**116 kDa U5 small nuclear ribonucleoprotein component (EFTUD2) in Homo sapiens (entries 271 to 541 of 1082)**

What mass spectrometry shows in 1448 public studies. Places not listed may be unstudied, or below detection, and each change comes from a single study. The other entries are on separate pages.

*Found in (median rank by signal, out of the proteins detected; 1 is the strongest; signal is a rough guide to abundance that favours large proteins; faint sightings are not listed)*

KMS-34 cells | rank 370 of 4700 (1 study)
MCF7 cells | rank 350 of 4100 (38 studies, middle half 220 to 750)
SUM159PT cells | rank 400 of 5600 (6 studies, 160 to 650)
tumor | rank 430 of 6200 (1 study)
bone marrow mesenchymal stem cells | rank 400 of 5500 (2 studies, 240 to 560)
HMC3 cells | rank 490 of 8100 (2 studies, 260 to 720)
MM.1S cells | rank 410 of 5600 (8 studies, middle half 260 to 640)
H9 embryonic stem cells | rank 370 of 4600 (1 study)
HEK293 Flp-In cells | rank 500 of 8400 (1 study)
chronic lymphocytic leukemia cells | rank 340 of 3800 (3 studies, 210 to 560)
SW48 cells | rank 320 of 3400 (1 study)
Caki-2 cells | rank 320 of 3300 (1 study)
CCRF-CEM cells | rank 340 of 3600 (1 study)
THP-1 cells (Homo sapiens with Semliki Forest virus) | rank 390 of 4900 (1 study)
cerebral organoids | rank 410 of 5400 (9 studies, middle half 260 to 740)
bone marrow-derived mesenchymal stromal cells | rank 140 of 650 (1 study)
A549 cells (Homo sapiens with Influenza A virus) | rank 470 of 7100 (4 studies, 280 to 910)
SKM-1 cells | rank 440 of 6000 (1 study)
ALL-SIL cells | rank 320 of 3300 (1 study)
MelJuSo cells | rank 400 of 5000 (2 studies, 240 to 570)
bone marrow stromal stem cells | rank 350 of 3700 (1 study)
tumor pericytes | rank 430 of 5600 (1 study)
Caki-1 cells | rank 310 of 2800 (2 studies, 260 to 350)
OVCAR-3 cells | rank 500 of 7300 (3 studies, 360 to 720)
CD4+ T cells | rank 420 of 5200 (4 studies, 130 to 580)
PC-3 cells | rank 450 of 5800 (10 studies, middle half 290 to 840)
A549 cells (Homo sapiens with Severe acute respiratory syndrome coronavirus 2) | rank 380 of 4100 (4 studies, 340 to 720)
SUIT-2 cells | rank 280 of 2300 (2 studies, 170 to 390)
DLD-1 cells | rank 360 of 3800 (9 studies, middle half 300 to 390)
PEER cells | rank 340 of 3400 (1 study)
UPMM3 cells | rank 340 of 3200 (1 study)
HPNE cells | rank 420 of 4900 (1 study)
N/TERT keratinocytes | rank 410 of 4700 (1 study)
NCH82 cells | rank 310 of 2600 (1 study)
LOUCY cells | rank 370 of 3600 (1 study)
HFE cells | rank 250 of 1700 (1 study)
NCM460 cells | rank 220 of 1300 (1 study)
enteroids | rank 480 of 6300 (1 study)
imBMEP-A cells | rank 360 of 3500 (1 study)
neural stem cell spheroids | rank 310 of 2600 (1 study)
HK-2 cells | rank 420 of 4600 (2 studies, 180 to 640)
fibroblasts | rank 460 of 5700 (6 studies, 270 to 980)
iPSC-derived retinal pigment epithelium | rank 530 of 7600 (1 study)
HepG2 cells | rank 480 of 6000 (20 studies, middle half 290 to 620)
LPS141 cells | rank 500 of 6600 (1 study)
medulloblastoma tumor | rank 560 of 8300 (1 study)
Caco-2 cells | rank 420 of 4500 (7 studies, 110 to 1300)
HCC827 cells | rank 420 of 4500 (2 studies, 210 to 630)
WPMY-1 cells | rank 350 of 3100 (1 study)
A549-ACE2 cells | rank 470 of 5700 (3 studies, 260 to 750)
Calu-3 cells | rank 540 of 7400 (2 studies, 230 to 850)
glioma stem cells | rank 530 of 7000 (3 studies, 490 to 770)
hematopoietic stem cells | rank 370 of 3500 (1 study)
NCI-H1650 cells | rank 370 of 3300 (1 study)
myospheres | rank 310 of 2500 (1 study)
OVCAR-8 cells | rank 490 of 6000 (3 studies, 260 to 760)
urothelial tumor cells | rank 390 of 3700 (1 study)
kidney tubular epithelial cells | rank 620 of 9200 (1 study)
skin tumor | rank 520 of 6500 (1 study)
internal thoracic artery endothelial cells | rank 350 of 3000 (1 study)
AC16 cells | rank 520 of 6500 (2 studies, 140 to 890)
RD cells (Homo sapiens with Enterovirus A71) | rank 330 of 2600 (1 study)
NT2 cells | rank 500 of 6100 (2 studies, 260 to 740)
T2 cells | rank 440 of 4700 (1 study)
SK-N-SH cells (Homo sapiens with Severe acute respiratory syndrome coronavirus 2) | rank 440 of 4600 (1 study)
HSB-2 cells | rank 370 of 3300 (1 study)
QBI-293 cells | rank 540 of 7000 (1 study)
trophoblast stem cells | rank 470 of 5200 (2 studies, 240 to 690)
HaCaT cells | rank 330 of 2500 (9 studies, middle half 300 to 620)
NT2-D1 cells | rank 450 of 4800 (1 study)
SiHa cells (Homo sapiens with Human papillomavirus type 16) | rank 410 of 3900 (1 study)
Huh7 cells | rank 540 of 6900 (13 studies, middle half 360 to 750)
pluripotent stem cells | rank 500 of 5600 (1 study)
pericytes | rank 530 of 6500 (1 study)
MDA-MB-231 cells | rank 420 of 4100 (40 studies, middle half 280 to 590)
triple-negative breast cancer cells | rank 320 of 2300 (1 study)
MOLM-13 cells | rank 470 of 4800 (4 studies, 220 to 620)
ARPE-19 cells | rank 540 of 6600 (2 studies, 350 to 740)
HK-2 cells (Homo sapiens with Severe acute respiratory syndrome coronavirus 2) | rank 440 of 4300 (1 study)
IMR-32 cells | rank 380 of 3200 (1 study)
hTERT RPE-1 cells | rank 570 of 7100 (3 studies, 280 to 1000)
iPSC-derived skeletal muscle cells | rank 230 of 1200 (1 study)
pericytes (Homo sapiens with Human immunodeficiency virus 1 with Severe acute respiratory syndrome coronavirus 2) | rank 540 of 6500 (1 study)
AC16 cells (Homo sapiens with Severe acute respiratory syndrome coronavirus 2) | rank 450 of 4400 (1 study)
HUVEC | rank 540 of 6300 (6 studies, 320 to 1000)
neuroblastoma cells | rank 350 of 2700 (2 studies, 340 to 360)
pleura | rank 500 of 5500 (1 study)
iPSC-derived cortical neurons | rank 500 of 5500 (2 studies, 360 to 640)
Calu-3 cells (Homo sapiens with Severe acute respiratory syndrome coronavirus 2) | rank 580 of 7400 (4 studies, 220 to 1000)
A549-ACE2 cells (Homo sapiens with Severe acute respiratory syndrome coronavirus 2) | rank 510 of 5700 (3 studies, 280 to 720)
LUHMES cells | rank 470 of 4700 (2 studies, 400 to 530)
induced regulatory T cells | rank 400 of 3500 (1 study)
MO3.13 cells | rank 290 of 1800 (4 studies, 65 to 380)
HFF-1 cells (Homo sapiens with Human betaherpesvirus 5) | rank 490 of 5100 (1 study)
MOLT-16 cells | rank 400 of 3400 (1 study)
2102Ep cells | rank 390 of 3200 (1 study)
SW1990 cells | rank 570 of 7000 (1 study)
bone marrow | rank 430 of 3800 (2 studies, 250 to 600)
activated CD4+ T cells | rank 410 of 3400 (1 study)
low-density neutrophils | rank 400 of 3200 (1 study)
LNCaP-abl cells | rank 300 of 1900 (1 study)
HEK293A cells | rank 460 of 4400 (1 study)
DAOY cells | rank 540 of 5900 (2 studies, 420 to 660)
ACH-3P cells | rank 360 of 2600 (1 study)
Ramos cells | rank 470 of 4500 (5 studies, 340 to 710)
PEO1 cells | rank 560 of 6300 (1 study)
pericytes (Homo sapiens with Severe acute respiratory syndrome coronavirus 2) | rank 570 of 6500 (1 study)
ChiPS4 cells | rank 440 of 3900 (1 study)
nasal mucosa | rank 440 of 4000 (1 study)
umbilical vein endothelial cells | rank 460 of 4100 (6 studies, 130 to 950)
placenta barrier model | rank 590 of 7000 (1 study)
NCI-H1975 cells | rank 530 of 5500 (2 studies, 350 to 700)
A431 cells | rank 560 of 6200 (4 studies, 240 to 670)
SUP-T1 cells | rank 370 of 2700 (2 studies, 250 to 490)
H1792 cells | rank 380 of 2900 (1 study)
RPTEC/TERT1 cells | rank 410 of 3300 (2 studies, 400 to 430)
ovarian tumor | rank 620 of 7300 (3 studies, 470 to 1400)
SK-MEL-147 cells | rank 640 of 8000 (1 study)
A375R cells | rank 540 of 5600 (1 study)
HBEC3-KT cells | rank 500 of 4600 (1 study)
UPMM2 cells | rank 400 of 3000 (1 study)
EGI-1 cells | rank 560 of 5800 (1 study)
LS174T cells | rank 510 of 4700 (2 studies, 350 to 670)
iPSC-derived midbrain dopaminergic neurons | rank 610 of 6800 (2 studies, 530 to 690)
synovial membrane | rank 620 of 7000 (1 study)
MV4-11 cells | rank 600 of 6300 (6 studies, 250 to 960)
Ewing sarcoma cells | rank 640 of 7300 (1 study)
conventional CD4+ T cells | rank 410 of 3000 (1 study)
hCMEC/D3 cells | rank 560 of 5500 (2 studies, 260 to 860)
keratinocytes | rank 480 of 4100 (6 studies, 230 to 1100)
LNCaP cells | rank 530 of 5000 (8 studies, middle half 380 to 720)
MEG-01 cells | rank 650 of 7300 (2 studies, 630 to 660)
MKN cells | rank 360 of 2200 (1 study)
monocytes (Homo sapiens with Zika virus) | rank 410 of 2800 (1 study)
C-33 A cells | rank 280 of 1400 (1 study)
JSQ-3 cells | rank 440 of 3300 (1 study)
HPAC cells | rank 380 of 2400 (3 studies, 280 to 560)
intestinal epithelial cell monolayers | rank 570 of 5500 (1 study)
RERF-LC-KJ cells | rank 440 of 3300 (1 study)
umbilical cord blood | rank 360 of 2200 (1 study)
CD8+ CAR-T cells | rank 620 of 6400 (1 study)
iris | rank 410 of 2800 (1 study)
THP-1 cells | rank 520 of 4400 (19 studies, middle half 300 to 610)
MD55A3 cells | rank 680 of 7700 (1 study)
SK-HEP-1 cells | rank 470 of 3600 (1 study)
SK-N-BE(2) cells | rank 630 of 6600 (2 studies, 280 to 980)
regulatory T cells | rank 440 of 3100 (1 study)
mobilized peripheral blood CD34+ cells | rank 720 of 8300 (1 study)
DU145 cells | rank 620 of 6200 (2 studies, 540 to 710)
HD-MB03 cells | rank 520 of 4300 (2 studies, 310 to 730)
C1R cells | rank 380 of 2200 (1 study)
22Rv1 cells | rank 570 of 5100 (9 studies, middle half 380 to 1100)
MCF10A cells | rank 540 of 4500 (10 studies, middle half 220 to 870)
NCI-H838 cells | rank 450 of 3100 (1 study)
ovarian carcinoma | rank 540 of 4400 (1 study)
brainstem organoids | rank 440 of 3000 (1 study)
pancreatic neuroendocrine neoplasm | rank 680 of 7000 (1 study)
OV81.2 cells | rank 690 of 7200 (1 study)
BLM cells | rank 710 of 7700 (1 study)
MNT-1 cells | rank 620 of 5800 (2 studies, 400 to 830)
colon cancer cells | rank 640 of 6100 (1 study)
trophectoderm stem cells | rank 450 of 3000 (1 study)
bone marrow leukemic blasts | rank 380 of 2200 (1 study)
SiHa cells | rank 310 of 1400 (1 study)
mammary epithelial and breast cancer cell lines | rank 540 of 4300 (1 study)
RPMI-8226 cells | rank 580 of 4900 (3 studies, 200 to 840)
SNU-387 cells | rank 660 of 6300 (2 studies, 430 to 890)
UMRC-2 cells | rank 410 of 2400 (1 study)
HMy2.C1R cells | rank 730 of 7700 (1 study)
NUGC cells | rank 400 of 2200 (1 study)
SEM cells | rank 760 of 8100 (1 study)
iPSC-derived cardiomyocyte differentiation culture | rank 560 of 4400 (1 study)
LN-229 cells | rank 380 of 2000 (2 studies, 210 to 540)
iPSC-derived endothelial cells | rank 700 of 6700 (1 study)
colorectal cancer organoids | rank 580 of 4600 (4 studies, 300 to 720)
HLE-B3 cells | rank 580 of 4600 (1 study)
JHOC-5 cells | rank 710 of 6900 (2 studies, 650 to 770)
786-O cells | rank 340 of 1600 (3 studies, 330 to 480)
PC-3 and PC-3M cells | rank 440 of 2600 (1 study)
iPSC-derived cardiomyocytes | rank 590 of 4600 (8 studies, middle half 410 to 840)
143B cells | rank 580 of 4500 (1 study)
leukemic stem/progenitor cells | rank 770 of 7800 (1 study)
melanoma | rank 750 of 7300 (3 studies, 740 to 1500)
AsPC-1 cells | rank 560 of 4000 (3 studies, 380 to 560)
OCI cells | rank 470 of 2900 (1 study)
SCC61 cells | rank 510 of 3300 (1 study)
SK-OV-3 cells | rank 590 of 4400 (4 studies, 460 to 1000)
U-87 MG cells | rank 640 of 5200 (4 studies, 410 to 790)
iPSC-derived astrocytes | rank 740 of 6800 (4 studies, 270 to 1100)
HSC-6 cells | rank 510 of 3200 (1 study)
H441 cells | rank 780 of 7600 (3 studies, 400 to 940)
PL45 cells | rank 450 of 2500 (1 study)
HFFF2 cells (Homo sapiens with Human betaherpesvirus 5) | rank 740 of 6800 (1 study)
organotypic epidermis | rank 730 of 6700 (1 study)
OE33 cells | rank 610 of 4600 (2 studies, 420 to 800)
iPSC-derived dopaminergic neurons | rank 840 of 8800 (1 study)
Ishikawa cells | rank 660 of 5400 (2 studies, 400 to 930)
Huh7 xenograft tumor (Homo sapiens with Mus musculus) | rank 600 of 4400 (1 study)
THP-1 macrophages | rank 570 of 4000 (10 studies, middle half 540 to 810)
SK-MEL-2 cells | rank 740 of 6600 (1 study)
patient-derived tumoroids | rank 740 of 6600 (1 study)
T47D cells | rank 600 of 4300 (8 studies, middle half 360 to 870)
SK-BR-3 cells | rank 690 of 5600 (3 studies, 200 to 2800)
KM12C cells | rank 760 of 6800 (1 study)
brain organoids (Homo sapiens with Oropouche virus) | rank 670 of 5200 (1 study)
stem cell-derived cardiomyocyte aggregates | rank 580 of 4000 (1 study)
differentiated neural progenitor cells | rank 710 of 5900 (1 study)
double-positive cells | rank 700 of 5800 (1 study)
A549-ACE2 cells (Homo sapiens with Severe acute respiratory syndrome-related coronavirus) | rank 700 of 5700 (1 study)
H460 cells | rank 650 of 4800 (2 studies, 520 to 780)
breast tumor | rank 600 of 4100 (7 studies, 140 to 1600)
MRC-5 cells (Homo sapiens with Simian adenovirus Y25 with Severe acute respiratory syndrome coronavirus 2) | rank 720 of 5900 (1 study)
neurons | rank 710 of 5800 (1 study)
AML cells | rank 730 of 6000 (3 studies, 690 to 790)
MRC-5 cells | rank 650 of 4700 (2 studies, 450 to 840)
SQ20B cells | rank 540 of 3200 (1 study)
EBC-1 cells | rank 680 of 5000 (2 studies, 450 to 910)
H4 neuroglioma cells | rank 570 of 3500 (1 study)
hepatic stellate cells | rank 770 of 6400 (1 study)
lung tumor | rank 660 of 4700 (5 studies, 230 to 2000)
bone marrow plasma cells | rank 680 of 4900 (2 studies, 270 to 1100)
KM12SM cells | rank 800 of 6700 (1 study)
BeWo b30 cells | rank 620 of 4000 (1 study)
HPAF-II cells | rank 610 of 3800 (2 studies, 540 to 670)
valve interstitial cells | rank 860 of 7600 (1 study)
OMM2.5 cells | rank 570 of 3400 (1 study)
iPSC-derived microglia | rank 800 of 6500 (3 studies, 390 to 1200)
IGROV1 cells | rank 720 of 5200 (1 study)
kidney organoids | rank 620 of 3800 (2 studies, 460 to 780)
glioblastoma cells | rank 710 of 5000 (6 studies, 170 to 1500)
BT-20 cells | rank 780 of 6000 (2 studies, 360 to 1200)
intermediate monocytes | rank 650 of 4100 (1 study)
T cells | rank 620 of 3700 (7 studies, 120 to 1100)
BPH1 cells | rank 400 of 1600 (1 study)
MFM223 and MDA-MB-231 cells | rank 850 of 6900 (1 study)
choroid plexus organoids | rank 810 of 6300 (1 study)
retina | rank 650 of 4100 (2 studies, 380 to 930)
Capan-2 cells | rank 500 of 2400 (3 studies, 310 to 550)
iPSC-derived neurons | rank 840 of 6800 (6 studies, 240 to 1600)
pancreatic stroma | rank 750 of 5300 (1 study)
skin-derived mast cells | rank 650 of 4100 (1 study)
SK-N-BE(2)-C cells | rank 700 of 4700 (1 study)
NLF cells | rank 610 of 3600 (1 study)
diffuse intrinsic pontine glioma cells | rank 530 of 2600 (1 study)
LNCaP AI cells | rank 850 of 6700 (1 study)
luminal progenitor cells | rank 790 of 5800 (1 study)
HPDE cells | rank 520 of 2500 (1 study)
chorionic villi | rank 350 of 1100 (2 studies, 190 to 510)
NCI-H2030 cells | rank 780 of 5600 (2 studies, 770 to 800)
pancreatic tumor epithelium | rank 590 of 3200 (1 study)
induced neurons | rank 800 of 5900 (5 studies, 130 to 1300)
MUTZ-3 cells | rank 680 of 4200 (1 study)
Hs 766T cells | rank 520 of 2400 (2 studies, 340 to 700)
skin mast cells | rank 580 of 2900 (1 study)
epithelial cells | rank 580 of 2900 (1 study)
oral squamous cell carcinoma | rank 730 of 4600 (1 study)
intrahepatic cholangiocarcinoma cell lines | rank 560 of 2700 (1 study)
prostate cancer organoids | rank 920 of 7100 (1 study)
CuFi-5 cells | rank 660 of 3700 (1 study)
white matter | rank 920 of 6900 (1 study)
prostate cancer cells | rank 750 of 4500 (4 studies, 190 to 1000)
CHME3 cells | rank 690 of 3800 (1 study)
low-grade serous ovarian carcinoma cell lines | rank 830 of 5500 (1 study)
IMR-90 cells | rank 970 of 7500 (1 study)
RCC4 cells | rank 900 of 6300 (1 study)
circulating osteoprogenitor cells | rank 600 of 2900 (1 study)
BT40 cells | rank 770 of 4600 (1 study)
HepaRG cells | rank 540 of 2200 (1 study)
CFPAC-1 cells | rank 530 of 2200 (2 studies, 330 to 730)
HFFF2 cells | rank 930 of 6700 (1 study)
LN-18 cells | rank 540 of 2300 (1 study)